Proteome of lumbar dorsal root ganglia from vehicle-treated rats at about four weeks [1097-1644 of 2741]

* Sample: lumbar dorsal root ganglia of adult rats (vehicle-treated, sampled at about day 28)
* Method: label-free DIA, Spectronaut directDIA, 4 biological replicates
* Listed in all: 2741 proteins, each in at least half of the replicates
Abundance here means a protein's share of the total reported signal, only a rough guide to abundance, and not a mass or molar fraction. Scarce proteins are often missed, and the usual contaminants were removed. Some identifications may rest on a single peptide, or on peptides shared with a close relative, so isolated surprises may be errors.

Psmc5 [P62198]: 0.015%; Vbp1 [M0R919]: 0.015%; Mtch1 [B0BN30]: 0.015%; Ruvbl2 [G3V8T5]: 0.015%; Ethe1 [B0BNJ4]: 0.015%; Chchd6 [D4A7N1]: 0.015%; Gorasp2 [Q68G33]: 0.015%; Ncln [Q5XIA1]: 0.015%; Pon2 [Q6AXM8]: 0.015%; Myef2 [A0A0G2K402]: 0.015%; Cse1l [D3ZPR0]: 0.015%; Psmb3 [P40112]: 0.015%; Elavl1 [B5DF91]: 0.015%.
Ap1m1 [Q32Q06]: 0.015%; Eif3f [D4AC36]: 0.015%; Acyp1 [D4A6X4]: 0.015%; Rala [P63322]: 0.015%; Gmppb [D4A746]: 0.015%; Clic1 [Q6MG61]: 0.015%; Slc27a1 [Q6GMM8]: 0.015%; Uggt1 [Q9JLA3]: 0.015%; Abhd4 [D3ZAW4]: 0.014%; Por [P00388]: 0.014%; Ufc1 [Q6BBI8]: 0.014%; Suclg2 [F1LPV8]: 0.014%; Cacybp [Q6AYK6]: 0.014%.
Mapre2 [Q3B8Q0]: 0.014%; Crmp1 [Q62950]: 0.014%; Amph [O08838]: 0.014%; Dnajb11 [Q6TUG0]: 0.014%; Mthfd1 [G3V6S5]: 0.014%; Acot1 [O88267]: 0.014%; Tollip [A2RUW1]: 0.014%; Arl6ip5 [Q9ES40]: 0.014%; Sec23a [B5DFC3]: 0.014%; Eif4e [P63074]: 0.014%; Gnai3 [P08753]: 0.014%; Tmx1 [Q52KJ9]: 0.014%; Htra2 [B0BNB9]: 0.014%.
Col6a5 [A0A0G2JTX7]: 0.014%; Nutf2 [P61972]: 0.014%; Fam162a [Q4QQV3]: 0.014%; Glrx3 [Q9JLZ1]: 0.014%; Prxl2a [Q6AXX6]: 0.014%; Map2k2 [P36506]: 0.014%; Oxct1 [B2GV06]: 0.014%; Mtor [P42346]: 0.014%; Rangap1 [F1MAA5]: 0.014%; Pin1 [B0BNL2]: 0.014%; Chp1 [P61023]: 0.014%; Selenbp1 [Q8VIF7]: 0.014%; Tpp1 [Q9EQV6]: 0.014%.
Dync1i2 [Q6AZ35]: 0.014%; Rad23b [Q4KMA2]: 0.014%; Rab5b [A1L1J8]: 0.014%; Eif3k [A0A0G2JU77]: 0.014%; Idh3g [P41565]: 0.014%; Hpcal1 [P62749]: 0.014%; Dpp3 [O55096]: 0.014%; Mpst [P97532]: 0.014%; Lrpap1 [Q99068]: 0.014%; Arfgef2 [Q7TSU1]: 0.014%; Gpd2 [P35571]: 0.014%; Acaa1a [P21775]: 0.014%; Dst [D3ZC56]: 0.014%.
Psmb7 [Q9JHW0]: 0.014%; Btf3 [Q5U3Y8]: 0.014%; Dctn3 [D4A1B8]: 0.014%; Mcpt1 [P09650]: 0.014%; Ndufc2 [Q5PQZ9]: 0.014%; Etfdh [Q6UPE1]: 0.014%; Hdac2 [F7ENH8]: 0.014%; Farsa [Q505J8]: 0.014%; Eif4b [Q5RKG9]: 0.014%; Rcn2 [Q62703]: 0.014%; Safb [O88453]: 0.014%; Enoph1 [Q5PPH0]: 0.014%; Cfb [G3V615]: 0.014%.
Aifm1 [Q9JM53]: 0.014%; Aip [Q5FWY5]: 0.014%; Mms19 [M0R6T4]: 0.013%; Pmm2 [B5DF46]: 0.013%; Nans [B1WC26]: 0.013%; Rbfox2 [A1A5R1]: 0.013%; Snta1 [B5DFL0]: 0.013%; Cntf [P20294]: 0.013%; Eif6 [Q3KRD8]: 0.013%; Gamt [P10868]: 0.013%; Coro7 [O35828]: 0.013%; Opa1 [Q2TA68]: 0.013%; Jam3 [Q68FQ2]: 0.013%.
Tcp11l1 [A0A0G2K6F1]: 0.013%; Psmc4 [Q63570]: 0.013%; Mtx2 [Q5U1Z9]: 0.013%; Cpt1a [P32198]: 0.013%; Agt [P01015]: 0.013%; Lama5 [F1MAN8]: 0.013%; Ndufa11 [Q80W89]: 0.013%; Tagln2 [Q5XFX0]: 0.013%; Hnrnpdl [Q3SWU3]: 0.013%; Psmd4 [O88321]: 0.013%; Tmed9 [Q5I0E7]: 0.013%; Nmt1 [Q8K1Q0]: 0.013%; Strap [Q5XIG8]: 0.013%.
Ndufb9 [B2RYW3]: 0.013%; Trappc3 [Q5U1Z2]: 0.013%; Glo1 [Q6P7Q4]: 0.013%; Cmas [Q5M963]: 0.013%; Ilf3 [Q9JIL3]: 0.013%; Ctnnd1 [D3ZZZ9]: 0.013%; Fnbp1 [Q8R511]: 0.013%; Psmd9 [Q9WTV5]: 0.013%; Palm [Q920Q0]: 0.013%; Uqcrb [B2RYS2]: 0.013%; C4bpa [Q63514]: 0.013%; Khsrp [Q99PF5]: 0.013%; Naxe [B0BNM1]: 0.013%.
Tomm70 [Q75Q39]: 0.013%; Gnai1 [P10824]: 0.013%; P4ha1 [P54001]: 0.013%; Vps4a [Q793F9]: 0.013%; Lsm12 [D4A8G0]: 0.013%; Magoh [Q27W02]: 0.013%; Stat1 [A0A0G2JX93]: 0.013%; Lyz1 [P00697]: 0.013%; Dguok [A0A0G2K478]: 0.013%; Gas7 [O55148]: 0.013%; Tmx4 [G3V912]: 0.013%; Alg2 [G3V6U3]: 0.013%; Stub1 [A6HD62]: 0.013%.
Hnrnpr [Q566E4]: 0.013%; Pabpc4 [G3V9N0]: 0.013%; Lamp1 [P14562]: 0.013%; Stt3b [B2RYD7]: 0.013%; Marcks [P30009]: 0.013%; Cd48 [P10252]: 0.013%; Irgq [A0A0G2K1U9]: 0.013%; Tagln [P31232]: 0.013%; Myo1b [Q05096]: 0.013%; Glg1 [G3V8G5]: 0.013%; Wasf2 [A0A0G2K5T9]: 0.013%; C9 [Q62930]: 0.013%; Ctsa [Q6AYS3]: 0.013%.
Pbdc1 [G3V6C3]: 0.013%; Pacsin2 [Q9QY17]: 0.013%; Acsl6 [A0A0A6YYM0]: 0.013%; Comtd1 [D3ZM21]: 0.013%; Dctn4 [Q9QUR2]: 0.013%; Kpna3 [Q56R18]: 0.013%; Pak2 [Q64303]: 0.012%; Ndufv3 [G3V644]: 0.012%; Blmh [P70645]: 0.012%; Eif3i [B0BNA7]: 0.012%; Lrp1 [G3V928]: 0.012%; Pck2 [F1LQJ7]: 0.012%; Fus [Q5PQK2]: 0.012%.
Blvra [P46844]: 0.012%; Nipsnap1 [G3V728]: 0.012%; Sec61b [B2RZD1]: 0.012%; Fis1 [P84817]: 0.012%; Lnpep [P97629]: 0.012%; Pgrmc2 [Q5XIU9]: 0.012%; Fahd2a [B2RYW9]: 0.012%; Pdcd5 [D4ADF5]: 0.012%; Myo5a [A0A0G2K9X3]: 0.012%; Camk2b [F1LUE2]: 0.012%; Mesd [Q5U2R7]: 0.012%; Hexa [Q641X3]: 0.012%; Atp1b2 [Q5M9H4]: 0.012%.
Iqgap2 [F1LW74]: 0.012%; Myo18a [A0A0G2JY08]: 0.012%; Pitpna [P16446]: 0.012%; Map7d1 [D4A644]: 0.012%; Txndc17 [B0K010]: 0.012%; Cyb5r2 [Q6AY12]: 0.012%; Nae1 [F1M7W7]: 0.012%; Ca3 [P14141]: 0.012%; Fhl1 [Q9WUH4]: 0.012%; Fam169a [D3ZKX8]: 0.012%; Nme3 [G3V816]: 0.012%; Gsr [F1LRE1]: 0.012%; Hexb [Q6AXR4]: 0.012%.
Ighm [F1LPW0]: 0.012%; Niban2 [B4F7E8]: 0.012%; Snap91 [A0A0G2K0B6]: 0.012%; Svip [P0C0A9]: 0.012%; Lonp1 [Q924S5]: 0.012%; Pdcd10 [Q6NX65]: 0.012%; Sord [P27867]: 0.012%; Vamp4 [A0A096MJ99]: 0.012%; Cavin3 [Q9Z1H9]: 0.012%; Smad9/Smad2/Smad3 [O54835]: 0.012%; Mtdh [Q9Z1W6]: 0.012%; Hspa13 [O35162]: 0.012%; Psmb2 [P40307]: 0.012%.
Atad1 [Q505J9]: 0.012%; Eif4a3 [Q3B8Q2]: 0.012%; Prpf19 [Q9JMJ4]: 0.012%; Ilvbl [D4ACG2]: 0.012%; Ptbp1 [Q00438]: 0.012%; Itih5 [M0RAR2]: 0.012%; Cope [G3V8Q1]: 0.012%; Nme1 [Q05982]: 0.012%; Brox [Q4V8K5]: 0.012%; Snrpd1 [B2RZB7]: 0.012%; Bcat1 [P54690]: 0.012%; Cops7a [G3V8Z9]: 0.012%; Lsm2 [A0A0G2K8Q7]: 0.012%.
Me2 [A0A0G2K502]: 0.012%; Ccar2 [F1LM55]: 0.012%; Tpm1 [Q923Z2]: 0.012%; Gstm5 [Q9Z1B2]: 0.012%; Abracl [D3ZSL2]: 0.012%; Klc2 [B2GV74]: 0.012%; Adam10 [Q10743]: 0.012%; Ilf2 [B2RZC6]: 0.012%; Arpc3 [B2GV73]: 0.012%; Pls1 [A0A0G2QC04]: 0.012%; Slc1a4 [Q76GL9]: 0.012%; Lman1 [Q62902]: 0.012%; Trim2 [D3ZQG6]: 0.012%.
ifitm3 [P26376]: 0.012%; Hsd17b11 [Q6AYS8]: 0.012%; Dync1i1 [G3V792]: 0.012%; Eif3e [Q641X8]: 0.012%; Ybx3 [Q62764]: 0.011%; Hmgb2 [P52925]: 0.011%; Ndufa6 [D4A3V2]: 0.011%; Arl3 [P37996]: 0.011%; Psmd12 [Q5XIC6]: 0.011%; Chordc1 [D4A4T9]: 0.011%; Col5a2 [F1LQ00]: 0.011%; Txnrd1 [O89049]: 0.011%; Rida [P52759]: 0.011%.
Snx2 [B2RYP4]: 0.011%; Etf1 [Q5U2Q7]: 0.011%; Nucb1 [Q63083]: 0.011%; Pdcd6 [G3V7W1]: 0.011%; Dynlrb1 [P62628]: 0.011%; Cmpk1 [Q4KM73]: 0.011%; Nrdc [P47245]: 0.011%; Stoml2 [Q4FZT0]: 0.011%; Puf60 [Q9WV25]: 0.011%; Cdk5 [Q03114]: 0.011%; Sec24c [A0A0G2JZF0]: 0.011%; Decr1 [Q64591]: 0.011%; Cyp51a1 [Q64654]: 0.011%.
Kcnab2 [P62483]: 0.011%; Nudt5 [Q6AY63]: 0.011%; Impdh1 [D3ZLZ7]: 0.011%; Nagk [P81799]: 0.011%; Ehd1 [Q641Z6]: 0.011%; P2rx7 [Q64663]: 0.011%; Fam49b [B2GUZ9]: 0.011%; Thop1 [P24155]: 0.011%; Rtca [Q68FS8]: 0.011%; Eml1 [Q4V8C3]: 0.011%; Serpina4 [Q5M8C3]: 0.011%; Comt [P22734]: 0.011%; Tmem43 [Q5XIP9]: 0.011%.
Snrpe [D3ZSP1]: 0.011%; Folh1 [P70627]: 0.011%; Preb [Q9WTV0]: 0.011%; Oxr1 [A0A0G2K7Y2]: 0.011%; Csde1 [P18395]: 0.011%; Gnpda1 [M0RCH5]: 0.011%; Me1 [A0A0G2K1S6]: 0.011%; Ruvbl1 [P60123]: 0.011%; Plcd1 [P10688]: 0.011%; Hagh [F1LQI1]: 0.011%; Pomgnt2 [Q5NDF0]: 0.011%; Tmx3 [M0R402]: 0.011%; Septin11 [B3GNI6]: 0.011%.
Prkra [G3V7J2]: 0.011%; Eif2s2 [Q6P685]: 0.011%; Tinagl1 [Q4V8N0]: 0.011%; D4A3I4 (Transcription factor BTF3): 0.011%; Npc2 [F7FJQ3]: 0.011%; Atg3 [Q6AZ50]: 0.011%; Eif3l [G3V7G9]: 0.011%; Ppp2r5b [Q80W83]: 0.011%; Sh3gl2 [O35179]: 0.011%; Lman2 [B0BNG3]: 0.011%; Vps26a [Q6AY86]: 0.011%; Sh3bgrl2 [A0A0G2K8I0]: 0.011%; Slc25a24 [B1WC67]: 0.011%.
Pacsin1 [Q9Z0W5]: 0.011%; Acox1 [P07872]: 0.011%; Mxra8 [Q5XI43]: 0.011%; LOC102553099 [B5DFB7]: 0.011%; Gla [D3ZJF9]: 0.011%; Coro1c [G3V624]: 0.011%; Atp6v1h [A0A0G2K9J2]: 0.011%; Stat3 [P52631]: 0.011%; Nsdhl [Q5PPL3]: 0.011%; Cspg4 [Q00657]: 0.011%; Itgav [A0A0G2JVZ6]: 0.011%; Nebl [A0A096MJG7]: 0.011%; Phpt1 [D3ZP47]: 0.011%.
Clip2 [G3V949]: 0.011%; Anpep [P15684]: 0.011%; Bag6 [Q6MG49]: 0.011%; Mical1 [D3ZBP4]: 0.011%; Kank2 [D3ZD05]: 0.011%; Ank3 [O70511]: 0.011%; Snx12 [A0A096MKG7]: 0.011%; Sirt2 [Q5RJQ4]: 0.01%; Dusp3 [A0A0G2K3I9]: 0.01%; Snrpg [B5DEP7]: 0.01%; Nudt21 [Q4KM65]: 0.01%; Acta1 [P68136]: 0.01%; Fgf1 [P61149]: 0.01%.
Mvd [Q62967]: 0.01%; Gpd1 [O35077]: 0.01%; Acot9 [Q5U2X8]: 0.01%; Trim3 [G3V8D6]: 0.01%; Gjc3 [F1LPT0]: 0.01%; Cpsf6 [D3ZPL1]: 0.01%; Ralb [P36860]: 0.01%; Grb2 [P62994]: 0.01%; Emc8 [Q5FVL2]: 0.01%; Fbl [P22509]: 0.01%; Git1 [Q9Z272]: 0.01%; Ppp5c [P53042]: 0.01%; Calb2 [P47728]: 0.01%.
Dnajb2 [B2RYA8]: 0.01%; Sun2 [D3ZTT7]: 0.01%; Kif13b [A0A0G2K8Z9]: 0.01%; Pepd [Q5I0D7]: 0.01%; Csnk2b [P67874]: 0.01%; Snrnp70 [B2RZ74]: 0.01%; Dnaja1 [P63036]: 0.01%; Atl1 [Q6PST4]: 0.01%; Paip1 [A0A0G2JVP5]: 0.01%; Kif5a [A0A0G2K0Q2]: 0.01%; Nucb2 [Q9JI85]: 0.01%; Selenof [Q923V8]: 0.01%; Prmt1 [Q63009]: 0.01%.
Arrb1 [P29066]: 0.01%; Stk39 [O88506]: 0.01%; Plcb3 [Q99JE6]: 0.01%; Ptbp2 [Q66H20]: 0.01%; Stom [Q5XI04]: 0.01%; Psat1 [A0A0G2K931]: 0.01%; Apex1 [P43138]: 0.01%; Pspc1 [Q4KLH4]: 0.01%; Rps15 [P62845]: 0.01%; Spcs2 [D3ZD11]: 0.01%; Napg [A0A0G2K350]: 0.01%; Atp6v1g1 [B2GUV5]: 0.01%; Q5U2Q3 (Ester hydrolase C11orf54 homolog): 0.01%.
Cadm2 [Q1WIM2]: 0.01%; Aak1 [P0C1X8]: 0.01%; Ndufa5 [Q63362]: 0.01%; Dazap1 [Q4KLZ3]: 0.0099%; Stx1b [P61265]: 0.0099%; Tmed7 [D3ZTX0]: 0.0099%; Tarsl2 [Q5XI17]: 0.0099%; Sdcbp [Q9JI92]: 0.0099%; Sf3b3 [E9PT66]: 0.0099%; Soga3 [D4A0A1]: 0.0099%; Rbm14 [M0R9Q1]: 0.0099%; U2af2 [F2Z3T9]: 0.0099%; Eif1 [B0K008]: 0.0098%.
Bag3 [Q5U2U8]: 0.0098%; Mccc1 [Q5I0C3]: 0.0098%; Elavl3 [Q76IJ9]: 0.0098%; Aga [P30919]: 0.0098%; Ctbp1 [Q9Z2F5]: 0.0098%; Arpc1b [O88656]: 0.0098%; Mapre1 [Q66HR2]: 0.0097%; Ttc1 [Q66H09]: 0.0097%; Itgb3 [Q8R2H2]: 0.0097%; Eif2s3y [C9WPN6]: 0.0097%; Picalm [O55012]: 0.0097%; Add2 [Q05764]: 0.0097%; Dpp4 [A0A0G2JTX5]: 0.0097%.
Epb42 [B5DF57]: 0.0097%; Pfdn2 [B0BN18]: 0.0097%; Api5 [B1WC49]: 0.0097%; Pgm2l1 [D3Z955]: 0.0097%; Cast [P27321]: 0.0097%; Pdlim7 [Q9Z1Z9]: 0.0096%; Ppa2 [D4A830]: 0.0096%; Ccdc92 [D3ZBX9]: 0.0096%; Ppp2r2a [P36876]: 0.0096%; Prkar2b [P12369]: 0.0096%; Ndrg3 [Q6AYR2]: 0.0096%; Atp6v0d1 [Q5M7T6]: 0.0096%; Nedd4l [F1LRN8]: 0.0096%.
Apeh [P13676]: 0.0096%; Ptgr2 [Q5BK81]: 0.0096%; Apool [Q5U1W6]: 0.0096%; Echdc1 [Q6AYG5]: 0.0095%; Nek7 [D3ZBE5]: 0.0095%; Plpbp [D3ZCA0]: 0.0095%; Adk [Q64640]: 0.0095%; Pafah1b2 [O35264]: 0.0095%; Eif3g [Q5RK09]: 0.0095%; Glb1 [D3ZUM4]: 0.0095%; Mvk [P17256]: 0.0095%; Pfas [A0A0G2JTN4]: 0.0095%; Ube4a [Q6P7A2]: 0.0095%.
Ssb [P38656]: 0.0095%; Rhob [P62747]: 0.0094%; Rimkla [D4A7C3]: 0.0094%; Hacd3 [D4ABI7]: 0.0094%; Arpc5l [A1L108]: 0.0094%; Tm9sf3 [D3ZUD8]: 0.0094%; Galm [Q66HG4]: 0.0094%; Cd44 [P26051]: 0.0094%; Dnajc3 [Q9R0T3]: 0.0094%; Chmp4b [M0RCH6]: 0.0094%; Twf2 [B0BMY7]: 0.0094%; Dgki [F1MAB7]: 0.0094%; Matn2 [F1LXS3]: 0.0094%.
Dock11 [A0A0G2JV16]: 0.0093%; Diras2 [D3ZHX3]: 0.0093%; Rabl6 [D3ZKQ4]: 0.0093%; Itih2 [D3ZFH5]: 0.0093%; Sfxn1 [Q63965]: 0.0093%; Ppp3r1 [P63100]: 0.0093%; Ndrg4 [Q9Z2L9]: 0.0093%; Cadm1 [Q6AYP5]: 0.0093%; Snrpa [Q5U214]: 0.0093%; Ermp1 [Q6UPR8]: 0.0093%; Synj2bp [Q9WVJ4]: 0.0093%; Ppp1cb [P62142]: 0.0093%; Crk [Q63768]: 0.0092%.
Snx5 [B1H267]: 0.0092%; Esyt2 [D3ZJ32]: 0.0092%; Gart [G3V918]: 0.0092%; Rab8a [P35280]: 0.0092%; Camk2d [P15791]: 0.0092%; Sae1 [Q6AXQ0]: 0.0092%; Prpsap2 [O08618]: 0.0092%; Renbp [P51607]: 0.0092%; Dip2b [A0A0G2JY22]: 0.0091%; Serpinb9 [Q6AYF8]: 0.0091%; Pccb [P07633]: 0.0091%; Slc12a2 [E9PTX9]: 0.0091%; Hadh [Q9WVK7]: 0.0091%.
Ipo5 [D4A781]: 0.0091%; Dnaja3 [A0A0G2K4Y1]: 0.0091%; Gps1 [P97834]: 0.0091%; Pgm3 [B2RYN0]: 0.0091%; RGD1310507 [A0A0G2K896]: 0.0091%; Tmed5 [Q6AXN3]: 0.0091%; Rhog [Q32PX6]: 0.0091%; Copg1 [Q4AEF8]: 0.0091%; Snx1 [Q99N27]: 0.0091%; Asph [A0A096MJA9]: 0.0091%; Hdhd2 [Q6QI86]: 0.009%; Fth1 [P19132]: 0.009%; Smap1 [M0RC57]: 0.009%.
Mtx3 [D3ZNK1]: 0.009%; Psmd8 [F1LMQ3]: 0.009%; Usp9x [A0A0G2K2C7]: 0.009%; Khdrbs1 [Q91V33]: 0.009%; Tns3 [F1LN91]: 0.0089%; Mylk [A0A0G2K0Q7]: 0.0089%; Idi1 [O35760]: 0.0089%; Gipc1 [Q9Z254]: 0.0089%; Clptm1 [B2RYF6]: 0.0089%; Acss2 [G3V9U0]: 0.0089%; Plaa [P54319]: 0.0089%; Rcn3 [I6L9G5]: 0.0089%; Vwf [F1M957]: 0.0089%.
Clint1 [Q6DGF2]: 0.0088%; Lims1 [C0KUC5]: 0.0088%; Lmnb2 [D3ZLC1]: 0.0088%; Tmco1 [Q5I0H4]: 0.0088%; Mecp2 [Q00566]: 0.0088%; Rnf14 [Q3ZAU6]: 0.0088%; Epm2aip1 [F1M471]: 0.0088%; Atp2b4 [Q64542]: 0.0088%; Cd200 [P04218]: 0.0088%; Gsk3a [P18265]: 0.0088%; Fmnl2 [A0A0G2K132]: 0.0088%; Hras [P20171]: 0.0088%; Ttl [G3V8C8]: 0.0088%.
Dctn6 [D4ADD8]: 0.0087%; Tbcd [F1M1D5]: 0.0087%; Timm50 [D3ZJX5]: 0.0087%; Stx7 [O70257]: 0.0087%; Nfic [O70188]: 0.0087%; Ppil1 [Q4KLI4]: 0.0087%; Plekha4 [P60669]: 0.0087%; Lnpk [A0JN29]: 0.0087%; Itga2b [D3ZAC0]: 0.0087%; Upf1 [A0A0U1RS25]: 0.0086%; Clasp1 [F1LNR0]: 0.0086%; Itih1 [B2RYM3]: 0.0086%; Sh3glb2 [Q5PPJ9]: 0.0086%.
Gcdh [D3ZT90]: 0.0086%; Fam98b [D4AE02]: 0.0086%; Iscu [B2RZ79]: 0.0086%; Cnpy3 [G3V828]: 0.0086%; Ociad1 [Q5XIG4]: 0.0086%; Plgrkt [D4ACN8]: 0.0086%; Eci2 [Q5XIC0]: 0.0086%; Rbp4 [P04916]: 0.0086%; Fubp1 [Q32PX7]: 0.0086%; Vps28 [A0A0H2UHM0]: 0.0086%; Ubxn4 [Q5HZY0]: 0.0086%; Tmem33 [Q9Z142]: 0.0086%; Ist1 [Q568Z6]: 0.0086%.
Ptn [P63090]: 0.0086%; Acads [P15651]: 0.0085%; Eloc [P83941]: 0.0085%; Tsg101 [Q6IRE4]: 0.0085%; Serpinf1 [Q80ZA3]: 0.0085%; Eea1 [A0A0G2K051]: 0.0085%; Ano10 [D3ZF54]: 0.0085%; Tusc3 [A0A0G2KAE2]: 0.0085%; Plin3 [M0RA08]: 0.0085%; Pecr [Q9WVK3]: 0.0085%; Ctsz [Q9R1T3]: 0.0085%; Snrpa1 [D3ZZR5]: 0.0085%; Limch1 [F1M392]: 0.0085%.
Pex14 [Q642G4]: 0.0085%; Coro1a [Q91ZN1]: 0.0084%; Guk1 [E9PTV0]: 0.0084%; B3gat3 [B2GV35]: 0.0084%; L1cam [A0A0G2KA95]: 0.0084%; Cops2 [P61203]: 0.0084%; Prkacb [P68182]: 0.0084%; Coro1b [G3V940]: 0.0084%; Sec63 [D4A2Z6]: 0.0084%; Afg3l2 [F1LN92]: 0.0084%; Sptbn2 [Q9QWN8]: 0.0084%; Cbx3 [Q5RJK5]: 0.0084%; Lman2l [F7F3Z1]: 0.0084%.
Serpina3m [F1LR92]: 0.0084%; Plbd2 [Q4QQW8]: 0.0084%; Pdlim1 [P52944]: 0.0084%; Prkar2a [P12368]: 0.0084%; Pcyt1a [P19836]: 0.0083%; Glrx5 [D4ADD7]: 0.0083%; Myoc [Q9R1J4]: 0.0083%; Ogt [P56558]: 0.0083%; Gstk1 [P24473]: 0.0083%; Abhd16a [Q6MG55]: 0.0083%; Tial1 [Q5BJN3]: 0.0083%; Ppme1 [Q4FZT2]: 0.0083%; Lgmn [Q9R0J8]: 0.0083%.
Ap3d1 [B5DFK6]: 0.0083%; Hgs [Q9JJ50]: 0.0083%.